Small-molecule profile of feces from sedentary adult male C57BL/6J mice

Fresh fecal pellets were collected from 20-week-old male C57BL/6J mice fed standard chow and housed for six weeks with a locked running wheel, the sedentary controls of a voluntary exercise study. The pellets were extracted with chloroform-methanol-water and analysed by gas chromatography-mass spectrometry. Feces contain dietary residues and products of the gut microbiota as well as host-derived material.

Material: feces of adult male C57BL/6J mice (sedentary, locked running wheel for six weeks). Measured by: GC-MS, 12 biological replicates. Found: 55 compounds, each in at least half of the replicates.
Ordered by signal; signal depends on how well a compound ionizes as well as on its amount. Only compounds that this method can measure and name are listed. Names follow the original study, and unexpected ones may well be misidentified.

• Linoleic acid
• Palmitic acid
• Lactic acid
• Palmitoleic acid
• Oleic acid
• N-Acetylglutamic acid
• Leucine
• Glutamic acid
• Stearic acid
• Alanine
• Valine
• Serine
• Tyrosine
• Glycine
• Phenylalanine
• Isoleucine
• Myristic acid
• Glyceric acid
• Aspartic acid
• Pyroglutamic acid
• Proline
• Methionine
• Tricosanoic acid
• Arachidonic acid
• Iminodiacetic acid
• Xanthine
• 4-Hydroxyphenylacetic acid
• Hypoxanthine
• Malic acid
• Threonine
• Urea
• Uracil
• Tartaric acid
• Tryptophan
• Asparagine
• Succinic acid
• DHA
• Behenic acid
• Cholesterol
• Sinapinic acid
• Erucic acid
• Fumaric acid
• Indole-3-carboxylic acid
• Glutamine
• Lignoceric acid
• Oxalic acid
• Pentadecanoic acid
• Phenaceturic acid
• Isopropylmalic acid
• Tyramine
• Glycolic acid
• Taurine
• 3-Hydroxybutyric acid
• Aceturic acid
• Phenylacetic acid

Free fatty acids, led by linoleic acid, sit at the top along with a broad set of free amino acids, consistent with digestion of chow and microbial protein breakdown. Microbial aromatic products such as 4-hydroxyphenylacetic acid, phenylacetic acid and indole-3-carboxylic acid are detected, and so is the plant phenolic sinapinic acid, which likely comes from the diet.